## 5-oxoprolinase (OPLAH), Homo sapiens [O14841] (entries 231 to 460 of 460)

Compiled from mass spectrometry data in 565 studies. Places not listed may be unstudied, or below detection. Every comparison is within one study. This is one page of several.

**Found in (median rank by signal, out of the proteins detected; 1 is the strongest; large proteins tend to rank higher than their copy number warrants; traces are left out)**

* articular chondrocytes — rank 3400 of 7200 (1 study)
* cerebellum — rank 2500 of 3800 (3 studies, 2300 to 2600)
* glioblastoma — rank 3700 of 8300 (2 studies, 2800 to 4700)
* HAP1 cells — rank 3500 of 7200 (7 studies, 2300 to 5700)
* head and neck squamous cell carcinoma tumor — rank 4000 of 9200 (1 study)
* embryonic stem cells — rank 3700 of 8100 (2 studies, 3200 to 4300)
* osteosarcoma cells — rank 3500 of 7100 (1 study)
* HCT116 cells — rank 3500 of 6900 (14 studies, middle half 2800 to 4500)
* renal proximal tubular epithelial cells — rank 3600 of 7500 (1 study)
* HUVEC-CS cells — rank 3200 of 5900 (1 study)
* NIH:OVCAR-3 cells — rank 3000 of 4900 (1 study)
* renal proximal tubular epithelial cells (Homo sapiens with BK polyomavirus) — rank 3700 of 7500 (1 study)
* bronchoalveolar lavage fluid — rank 2900 of 4600 (1 study)
* DKFZ-BT66 cells — rank 3200 of 5700 (1 study)
* colorectal tumor — rank 3000 of 5100 (4 studies, 2200 to 3600)
* T24 cells — rank 3800 of 7700 (2 studies, 2900 to 4600)
* SNU-C5 cells (Homo sapiens with Escherichia coli) — rank 4100 of 9100 (1 study)
* keratinocytes — rank 2800 of 4400 (2 studies, 2500 to 3200)
* intestinal epithelial cell monolayers — rank 3200 of 5500 (1 study)
* Hep3B2.1-7 cells — rank 3500 of 6600 (1 study)
* brain — rank 3100 of 5100 (3 studies, 3100 to 3500)
* iPSC-derived retinal pigment epithelium — rank 3800 of 7600 (1 study)
* Caco-2 cells (Homo sapiens with Severe acute respiratory syndrome coronavirus 2) — rank 3100 of 5100 (4 studies, 1900 to 3800)
* monocyte-derived macrophages — rank 3300 of 5800 (5 studies, 1900 to 3800)
* SCaBER cells — rank 3200 of 5400 (1 study)
* GSC456 glioblastoma stem cells — rank 3600 of 7000 (1 study)
* A549 cells (Homo sapiens with Simian adenovirus Y25 with Severe acute respiratory syndrome coronavirus 2) — rank 3500 of 6400 (1 study)
* Jurkat cells — rank 3800 of 7500 (7 studies, 2800 to 5600)
* LS174T cells — rank 3500 of 6000 (1 study)
* differentiated neural progenitor cells — rank 3500 of 5900 (1 study)
* pancreatic neuroendocrine neoplasm — rank 3800 of 7000 (1 study)
* HFFF2 cells — rank 3700 of 6700 (1 study)
* SNU-C5 cells — rank 4000 of 8000 (1 study)
* induced hepatocytes — rank 3500 of 5900 (1 study)
* A549 cells — rank 3900 of 7300 (15 studies, middle half 3300 to 4100)
* pancreatic cancer cells — rank 3800 of 7000 (2 studies, 3600 to 4000)
* A431 cells — rank 3600 of 6200 (2 studies, 1600 to 5500)
* SCC13 cells — rank 3000 of 4400 (1 study)
* bronchial epithelial cells (Homo sapiens with Severe acute respiratory syndrome coronavirus 2) — rank 3400 of 5400 (1 study)
* BT-20 cells — rank 4200 of 8100 (1 study)
* HT-29 cells — rank 4300 of 8300 (2 studies, 2800 to 5700)
* bronchial epithelial cells — rank 3500 of 5500 (1 study)
* HFFF2 cells (Homo sapiens with Human betaherpesvirus 5) — rank 3900 of 6800 (1 study)
* peripheral blood mononuclear cells — rank 3700 of 6300 (1 study)
* MDA-MB-468 cells — rank 4900 of 11000 (1 study)
* bone marrow mesenchymal stem cells — rank 4000 of 7100 (1 study)
* ERα-CALUX cells — rank 3300 of 4700 (1 study)
* NCI-H1975 cells — rank 4200 of 7900 (1 study)
* induced pluripotent stem cells — rank 4200 of 7900 (10 studies, middle half 3200 to 4600)
* bronchial epithelial cells (Homo sapiens with Severe acute respiratory syndrome-related coronavirus) — rank 3500 of 5400 (1 study)
* EGI-1 cells — rank 3700 of 5800 (1 study)
* NALM-6 cells — rank 4400 of 8100 (1 study)
* KBM-7 cells — rank 4300 of 7500 (1 study)
* MOLM-13 cells — rank 3800 of 5800 (3 studies, 1600 to 4900)
* KYSE-270 cells — rank 4500 of 8300 (1 study)
* MCF10A cells — rank 4300 of 7400 (3 studies, 2500 to 5700)
* low-grade serous ovarian carcinoma cell lines — rank 3700 of 5500 (1 study)
* A549 cells (Homo sapiens with Influenza A virus) — rank 4800 of 8800 (2 studies, 3500 to 6100)
* ovarian clear cell carcinoma cells — rank 4000 of 6100 (1 study)
* iPSC-derived midbrain progenitor cells — rank 4300 of 6700 (1 study)
* MCF-7 cells — rank 4600 of 7800 (9 studies, middle half 3200 to 4800)
* Calu-3 cells (Homo sapiens with Severe acute respiratory syndrome coronavirus 2) — rank 4500 of 7500 (2 studies, 4100 to 5000)
* NCI-H292 cells — rank 4100 of 6000 (1 study)
* DU145 cells — rank 4100 of 6000 (1 study)
* Calu-3 cells — rank 4600 of 7400 (2 studies, 4100 to 5000)
* H441 cells — rank 4700 of 7700 (2 studies, 4600 to 4700)
* iPSC-derived dopaminergic neurons — rank 5000 of 8800 (1 study)
* midbrain organoids — rank 4200 of 6300 (1 study)
* HaCaT cells — rank 5100 of 9000 (2 studies, 4100 to 6100)
* cholangiocytes — rank 4700 of 7500 (1 study)
* 1321N1 cells — rank 5600 of 11000 (1 study)
* cultured breast cell line — rank 4700 of 6900 (1 study)
* HT-1080 cells — rank 5100 of 8200 (1 study)
* SW480 cells — rank 5000 of 7800 (2 studies, 4200 to 5800)
* KM12SM cells — rank 4700 of 6700 (1 study)
* medulloblastoma tumor — rank 5200 of 8300 (1 study)
* valve interstitial cells — rank 5100 of 7600 (1 study)
* MFM223 and MDA-MB-231 cells — rank 4900 of 6900 (1 study)
* OPM-2 cells — rank 5300 of 8100 (1 study)
* A375 cells — rank 5400 of 8600 (2 studies, 5200 to 5700)
* HEK293 cells — rank 6100 of 11000 (1 study)
* TT cells — rank 5300 of 8100 (1 study)
* SU.86.86 cells — rank 5300 of 7900 (1 study)
* JJN-3 cells — rank 5500 of 8400 (1 study)
* SW620 cells — rank 5300 of 7900 (1 study)
* COR-L24 cells — rank 5600 of 8500 (1 study)
* trophectoderm-like cells — rank 6000 of 8600 (1 study)
* lymphoma cell lines — rank 6400 of 9100 (1 study)
* SK-MEL-28 cells — rank 7200 of 11000 (1 study)

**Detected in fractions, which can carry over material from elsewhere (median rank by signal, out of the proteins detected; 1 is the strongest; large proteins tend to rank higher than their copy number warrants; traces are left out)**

* DiFi cells, extracellular nanoparticles — rank 200 of 1300 (1 study)
* angular gyrus, sarkosyl-insoluble fraction — rank 780 of 7500 (1 study)
* seminal plasma, extracellular vesicles — rank 460 of 2200 (1 study)
* foreskin fibroblasts, nucleus — rank 650 of 4500 (1 study)
* K562 cells, NP-40-soluble fraction — rank 730 of 5400 (1 study)
* LS1034 cells, culture medium — rank 770 of 5700 (1 study)
* RKO cells, culture medium — rank 510 of 2200 (1 study)
* LNCaP cells, extracellular vesicles — rank 980 of 3800 (1 study)
* metastatic melanoma tissue, extracellular vesicles — rank 1400 of 6000 (1 study)
* spinal cord, synaptoneurosomes — rank 1400 of 5500 (1 study)
* foreskin fibroblasts, cytoplasm — rank 1500 of 5900 (1 study)

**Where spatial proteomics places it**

* cytosol — U2OS cells, SGBS adipocytes, THP-1 cells, iPSC-CMs, A549 cells

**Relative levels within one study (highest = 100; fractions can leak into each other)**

* stomach cancer cell lines 100, prostate cancer cell lines 90, bone cancer cell lines 90, large intestine cancer cell lines 75, down to autonomic ganglia cancer cell lines 30
* HCC1569 cells 100, HCC1937 cells 76, HCC70 cells 57, MCF7 cells 41, down to SK-BR-3 cells 25
* HCC1419 cells 100, HCC1143 cells 52, T47D cells 43, CAL-51 cells 35, down to MDA-MB-157 cells 22
* HCC2157 cells 100, MDA-MB-453 cells 81, HCC1937 cells 62, HCC1599 cells 57, down to MDA-MB-468 cells 33
* hepatocytes 100, hepatic stellate cells 6, Kupffer cells 6, liver sinusoidal endothelial cells 4
* RKO cells 100, induced pluripotent stem cells 42, HT-29 cells 30
* PEER cells 100, A3 cells 93, TALL-104 cells 90, MN-60 cells 64, down to NALM-16 cells 17
* adipocytes 100, white adipose tissue 56, stromal vascular fraction 24
* HepG2 cells 100, HuH-1 cells 80, HuH-6 cells 59, Huh7 cells 58, down to SNU-182 cells 1
* K562 cells 100, Jurkat cells 33, NCI-H1975 cells 30, A431 cells 14, down to NCI-H2030 cells 5
* AsPC-1 cells 100, HPAC cells 99, SW1990 cells 55, PANC-1 cells 51, down to Panc 10.05 cells 10
* RKO cells 100, LNCaP cells 38, HepG2 cells 28, Jurkat cells 9, down to A549 cells 1
* HepG2 cells 100, HuH-1 cells 80, Huh-6 cells 59, Huh7 cells 59, down to SNU-182 cells 1
* CaOV3 cells 100, IGROV1 cells 94, OVSAHO cells 77, A2780 cells 75, down to NIH:OVCAR-3 cells 37
* K562 cells 100, NOMO-1 cells 45, MOLM-16 cells 25

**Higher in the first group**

* PeS-9 (4 µM, 48 h) vs DMSO vehicle, in human 22Rv1 prostate cancer cells: quantified only in PeS-9 48 h (n=3)
* 22Rv1 prostate cancer cells vs benign RWPE-1 cells, both in MEM, in human 22Rv1 prostate cancer cells vs human RWPE-1 benign prostate epithelial cells: 1.7x (n=3)
* bleomycin (60 ug/mL, 72 h) vs DMSO control, in human A549 lung adenocarcinoma cells: 1.6x (n=5)
* hESC-macrophage engraftment vs no macrophages, day 3, in engineered cardiac microtissues from human embryonic stem cell-derived cardiomyocytes and fibroblasts: 1.6x (n=7)
* differentiated cells vs stem cells, in differentiated epithelial cells of human colon organoids grown in vitro vs stem cells of human colon organoids grown in vitro: 1.8x (n=3)
* Torin vs DMSO, in cultured human cells (FamC set): 1.3x (n=4)
* rosiglitazone vs solvent control, in adipocytes differentiated in culture from stromal vascular fraction cells of human subcutaneous adipose tissue: 3.2x (n=7)
* STIL vs FOXJ1-negative epithelium, in laser-microdissected epithelial cells from human fallopian tube lesions and high-grade serous carcinoma: 1.8x (n=8)
* p53 signature vs FOXJ1-negative epithelium, in laser-microdissected epithelial cells from human fallopian tube lesions and high-grade serous carcinoma: 1.9x (n=5)
* invasive carcinoma vs FOXJ1-negative epithelium, in laser-microdissected epithelial cells from human fallopian tube lesions and high-grade serous carcinoma: 2.6x (n=6)
* hydrocortisone (2.75 µM, 48 h) vs vehicle, in human H1944 lung adenocarcinoma cells grown after hormone deprivation: 2x (n=3)
* gefitinib-resistant HCC827/GR vs parental HCC827, in human HCC827 lung adenocarcinoma cells: 4.1x (n=3)
* 14 days on 3D PDMS scaffolds vs day 0, in CD34-positive hematopoietic stem cells from mobilized peripheral blood of healthy donors, expanded in vitro: 2.1x (n=4)
* HNF4A DNA-binding domain deletion vs wild type, at day 9, in hepatic progenitor cells (day 9 of differentiation) derived from human embryonic stem cells: 3x (n=4)
* PHD2 and GSTP1 double knockout vs control, in human HT29 colorectal cancer cells: 3x (n=3)
* replicative senescent vs proliferative, in NP-40-insoluble fraction of human IMR90 lung fibroblasts: 1.6x (n=4)
* replicative senescent vs proliferative, both ATP-supplemented, in NP-40-insoluble fraction of human IMR90 lung fibroblasts: 2.4x (n=4)
* replicative senescent vs proliferative, in NP-40-soluble fraction of human IMR90 lung fibroblasts: 2.4x (n=4)
* replicative senescent vs proliferative, both ATP-supplemented, in NP-40-soluble fraction of human IMR90 lung fibroblasts: 1.9x (n=4)
* replicative senescent vs proliferative, in total lysate of human IMR90 lung fibroblasts: 1.9x (n=4)
* serum starvation (0.01% FBS, 1 day) vs complete medium, in proliferative early-passage human IMR90 lung fibroblasts: 5.2x (n=3)
* hydrogen peroxide (2 h, lysed 24 h later) vs untreated, in proliferative early-passage human IMR90 lung fibroblasts: 1.7x (n=3)
* replicative senescent vs proliferative cells, in human IMR90 lung fibroblasts: 1.9x (n=4)
* replicative senescence vs proliferative cells, in human IMR90 lung fibroblasts: 2.4x (n=4)
* replicative senescence vs proliferative, in human IMR90 lung fibroblasts: 2x (n=4)
* replicative senescence vs proliferative, both treated with 8 uM Bortezomib for 4 h, in human IMR90 lung fibroblasts: 1.8x (n=4)
* day 60 vs day 5 of maturation, wild type, in human iPSC-derived cardiomyocytes: 2.3x (n=3)
* HSV-1 (MOI 1, 5 days) vs mock infection, in human iPSC-derived (KOLF2.1J) neurons differentiated for 21 days: 2.1x (n=3)
* basal-out suspension culture vs Matrigel culture, both in differentiation medium for 6 days, in human jejunal enteroids derived from adult stem cells: 3x (n=4)
* apical-out suspension culture vs Matrigel culture, both in differentiation medium for 6 days, in human jejunal enteroids derived from adult stem cells: 3x (n=4)
* ATP6V1E1 knockdown vs non-targeting control, in lysosomes isolated by Lyso-IP from human K562 CRISPRi cells (total lysosomal extract): 1.5x (n=3)
* 10 nM R1881 vs ethanol vehicle, in human LNCaP cells grown in charcoal-stripped serum medium: 1.5x (n=3)
* co-culture with neural progenitor cells vs spheroids alone, in human MCF-7 breast cancer cells FACS-sorted from 3D spheroids: 1.4x (n=4)
* tamoxifen-resistant (TAMR) vs parental, both serum-starved and unstimulated, in human MCF7 breast cancer cells: 3.5x (n=3)
* long-term estrogen-deprived (LTED) cells in their own estrogen-free medium vs parental cells in normal medium, in human MCF7 breast cancer cells: 1.7x (n=3)
* tamoxifen-resistant (TAMR) cells with 4-hydroxytamoxifen vs parental cells in normal medium, in human MCF7 breast cancer cells: 4.1x (n=3)
* long-term estrogen deprivation vs parental regular medium, in human MCF7 breast cancer cells: 1.8x (n=3)
* palbociclib (7 days) vs DMSO, in serum-containing medium, in human MDA-MB-231 breast cancer cells: 1.6x (n=2)
* palbociclib (7 days) vs DMSO, serum-free medium for the last 24 h, in human MDA-MB-231 breast cancer cells: 1.5x (n=3)
* 100 nM crenolanib vs DMSO control, in extracellular vesicles secreted by human MOLM-14 acute myeloid leukemia cells: 1.4x (n=3)
* 10 nM crenolanib plus 50 nM HPI-1 vs DMSO control, in extracellular vesicles secreted by human MOLM-14 acute myeloid leukemia cells: 1.4x (n=3)
* doxycycline-induced CDS2 knockout vs DMSO vehicle, in human OMM2.5 uveal melanoma cells expressing Cas9 with a doxycycline-inducible CDS2 sgRNA: 1.5x (n=3)
* MEK inhibitor (72 h) vs DMSO, in human high-grade serous ovarian cancer cells: 1.6x (n=3)
* JWJ-01-306 (5 days) vs DMSO, in human pancreatic ductal adenocarcinoma cells: 1.6x (n=3)
* day 3 vs day 0 of neuronal induction, 2D culture, in human ReNcell neural stem cells differentiated into neurons: 1.6x (n=2)
* day 8 vs day 0 of neuronal induction, 2D culture, in human ReNcell neural stem cells differentiated into neurons: 2.4x (n=2)
* day 18 vs day 0 of neuronal induction, 2D culture, in human ReNcell neural stem cells differentiated into neurons: 2.5x (n=2)
* doxycycline-induced EWSR1-FLI1 knockdown vs untreated, in human RH-1 Ewing sarcoma cells with doxycycline-inducible EWSR1-FLI1 shRNA: 1.5x (n=3)
* semantic dementia vs non-demented controls, in laser-microdissected grey matter of temporal cortex from human post-mortem brain: 2.4x (n=22)
* PMA-differentiated M0 macrophages vs undifferentiated THP-1 monocytes, in PMA-differentiated human THP-1 macrophages vs human THP-1 cells: 2.4x (n=3)
* DON plus prostratin vs untreated, in human U1 promonocytic cells latently infected with HIV-1: 1.6x (n=3)
* CPSF6 knockdown vs non-silencing control, both at 39 °C, in human U-2 OS osteosarcoma cells: 1.6x (n=4)

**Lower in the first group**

* cortical organoids (IDMA medium) vs undifferentiated iPSCs, in 10-week cortical organoids differentiated from human induced pluripotent stem cells vs human induced pluripotent stem cells (UCLiOO017-A-1 line): quantified only in iPSC (n=3)
* 3D bioreactor vs 2D plate culture, exomeres, in conditioned medium of human DiFi colorectal cancer cells: 3.8x (n=3)
* DRESS vs healthy skin, in pan-cytokeratin-positive keratinocytes laser-microdissected from FFPE skin biopsies of people: 1.6x (n=5)
* toxic epidermal necrolysis vs healthy skin, in pan-cytokeratin-positive keratinocytes laser-microdissected from FFPE skin biopsies of people: 1.5x (n=5)
* BRG1 knockout after 8 months vs early time point, in human HCT116 colorectal cancer cells: 2x (n=2)
* serum-free substitute vs fetal bovine serum at seeding, 1 week culture, in 3D spheroids of primary human hepatocytes: 1.6x (n=4)
* JMJD5 (KDM8) knockout vs wild type, in human HepG2 cells: 1.9x (n=3)
* day 4 vs day 0 of neuronal differentiation, in H9 human embryonic stem cells differentiating into induced neurons by NGN2 induction: 1.8x (n=2)
* day 6 vs day 0 of neuronal differentiation, in H9 human embryonic stem cells differentiating into induced neurons by NGN2 induction: 3.2x (n=2)
* day 8 vs day 0 of neuronal differentiation, in H9 human embryonic stem cells differentiating into induced neurons by NGN2 induction: 3.3x (n=2)
* day 10 vs day 0 of neuronal differentiation, in H9 human embryonic stem cells differentiating into induced neurons by NGN2 induction: 4.5x (n=2)
* day 12 vs day 0 of neuronal differentiation, in H9 human embryonic stem cells differentiating into induced neurons by NGN2 induction: 6x (n=2)
* day 14 of neuronal induction vs undifferentiated iPSCs, in human iPSC-derived cells carrying doxycycline-inducible NGN2, cultured feeder-free: 2.1x (n=3)
* iPSC 201B7 vs parental dermal fibroblasts, in human induced pluripotent stem cells 201B7 vs human dermal fibroblasts HDF1388 in culture: 6.4x (n=3)
* day 3 of neuronal differentiation vs undifferentiated iPSCs, in human KOLF2.1J iPSCs differentiated into neurons in culture: 1.6x (n=5)
* day 7 of neuronal differentiation vs undifferentiated iPSCs, in human KOLF2.1J iPSCs differentiated into neurons in culture: 2.6x (n=5)
* day 10 of neuronal differentiation vs undifferentiated iPSCs, in human KOLF2.1J iPSCs differentiated into neurons in culture: 3.8x (n=5)
* day 14 of neuronal differentiation vs undifferentiated iPSCs, in human KOLF2.1J iPSCs differentiated into neurons in culture: 6.8x (n=5)
* day 21 of neuronal differentiation vs undifferentiated iPSCs, in human KOLF2.1J iPSCs differentiated into neurons in culture: quantified only in day 0 (n=5)
* day 4 of differentiation vs day 0 iPSCs, in human Ff-I01 iPSCs differentiated into hepatocyte-like cells in 2D culture: 1.4x (n=2)
* day 7 of differentiation vs day 0 iPSCs, in human Ff-I01 iPSCs differentiated into hepatocyte-like cells in 2D culture: 1.5x (n=3)
* day 9 of differentiation vs day 0 iPSCs, in human Ff-I01 iPSCs differentiated into hepatocyte-like cells in 2D culture: 1.6x (n=3)
* day 11 of differentiation vs day 0 iPSCs, in human Ff-I01 iPSCs differentiated into hepatocyte-like cells in 2D culture: 1.8x (n=3)
* day 13 of differentiation vs day 0 iPSCs, in human Ff-I01 iPSCs differentiated into hepatocyte-like cells in 2D culture: 1.7x (n=3)
* erdafitinib-resistant vs parental, in human JMSU1 bladder cancer cells: 2.7x (n=3)
* imatinib-resistant ImR vs parental K562, both drug-free, in human K562 chronic myeloid leukemia cells and their imatinib-resistant derivative ImR: 1.4x (n=4)
* lymphocyte-rich hepatocellular carcinoma vs adjacent normal tissue, in formalin-fixed paraffin-embedded liver tissue from patients with hepatocellular carcinoma: 1.7x (n=13)
* severe alcohol-related hepatitis vs healthy liver, in RIPA-soluble protein fraction of human liver tissue: 2.1x (n=11)
* large cell neuroendocrine carcinoma vs adenocarcinoma, in early-stage non-small cell lung cancer tumours: 1.5x (n=10)
* pancreatoblastoma vs normal, in formalin-fixed paraffin-embedded pancreas tissue from people: 2x (n=9)
* pancreatoblastoma vs acinar cell carcinoma, in formalin-fixed paraffin-embedded pancreas tissue from people: 3.6x (n=10)
* JNJ-64619178 plus indisulam (96 h) vs DMSO, in human PSN1 pancreatic cancer cells: 3.4x (n=8)
* 4 days vs 0 min of differentiation, in human pluripotent stem cells differentiating into cerebral organoids: 1.7x (n=4)
* 8 days vs 0 min of differentiation, in human pluripotent stem cells differentiating into cerebral organoids: 1.9x (n=4)
* temozolomide for 21 days vs untreated, in human U251 glioblastoma cells under continuous temozolomide treatment: 2.6x (n=5)
* 39 °C vs 37 °C in non-silencing control cells, in human U-2 OS osteosarcoma cells: 2x (n=4)

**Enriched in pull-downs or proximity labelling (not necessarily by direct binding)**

* EV RNA-tagged pull-down vs control, 3 h co-incubation, in RNA-binding protein pull-downs from human Jurkat T cells co-incubated with EVs from RBE cells: quantified only in EV RNA 3 h (n=3)
* EV RNA-tagged pull-down vs control, 5 h co-incubation, in RNA-binding protein pull-downs from human Jurkat T cells co-incubated with EVs from RBE cells: quantified only in EV RNA 5 h (n=3)

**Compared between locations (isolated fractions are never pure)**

* primary adipocytes vs stromal vascular fraction, in Homo sapiens: 4.1x higher (n=7)
* isolated cerebral vessels vs bulk cortical tissue, in cortical brain tissue of healthy adult humans: 4.3x lower (n=4)
* exomeres vs extracellular vesicle pellet, 2D culture, in conditioned medium of human DiFi colorectal cancer cells: 7.4x higher (n=3)
* exomeres vs extracellular vesicle pellet, 3D culture, in conditioned medium of human DiFi colorectal cancer cells: 3.8x lower (n=3)
* supermeres vs extracellular vesicle pellet, 3D culture, in conditioned medium of human DiFi colorectal cancer cells: quantified only in EV pellet 3D (n=3)
* FOXJ1-positive vs FOXJ1-negative epithelium, in laser-microdissected epithelial cells from human fallopian tube lesions and high-grade serous carcinoma: 1.5x lower (n=25)
* nuclear vs cytoplasmic fraction, mock-infected, in Homo sapiens foreskin fibroblasts: 3.1x higher (n=3)
* hepatic stellate cells vs hepatocytes, in Homo sapiens: 14x lower (n=3)
* HepG2 cells vs PH5CH hepatocytes, in Homo sapiens: 4.4x higher (n=3)
* HLE cells vs PH5CH hepatocytes, in Homo sapiens: 7x lower (n=3)
* HT-29 cells vs iPSCs, in Homo sapiens: 1.4x lower (n=3)
* KURAMOCHI vs OVSAHO cells, in Homo sapiens: quantified only in OVSAHO (n=6)
* KURAMOCHI vs NIHOVCAR3 cells, in Homo sapiens: quantified only in NIHOVCAR3 (n=6)
* KURAMOCHI vs CAOV3 cells, in Homo sapiens: quantified only in CAOV3 (n=6)
* liver sinusoidal endothelial cells vs hepatocytes, in Homo sapiens: 19x lower (n=3)
* low-density vs normal-density neutrophils, both from G-CSF-treated donors, in Homo sapiens: 6.1x lower (n=6)
* ductal organoids vs exocrine tissue, in Homo sapiens: 3.4x lower (n=2)
* islets vs exocrine tissue, non-pregnant, in Homo sapiens: 2.7x lower (n=6)
* stroma vs tumor epithelium, in Homo sapiens: 3.1x lower (n=15)
* RKO cells vs iPSCs, in Homo sapiens: 2.3x higher (n=3)
* whole adipose tissue vs stromal vascular fraction, in Homo sapiens: 2.4x higher (n=7)

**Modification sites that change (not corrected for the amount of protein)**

* T151 phosphorylation (O14841): 4 days vs 0 min of differentiation, in human pluripotent stem cells differentiating into cerebral organoids: 1.4x lower (n=4)
* T151 phosphorylation (O14841): 8 days vs 0 min of differentiation, in human pluripotent stem cells differentiating into cerebral organoids: 1.8x lower (n=4)
* T151 phosphorylation (O14841): MRTX1257 (24 h) vs DMSO, in human SW837 colorectal cancer cells: 1.4x higher (n=4)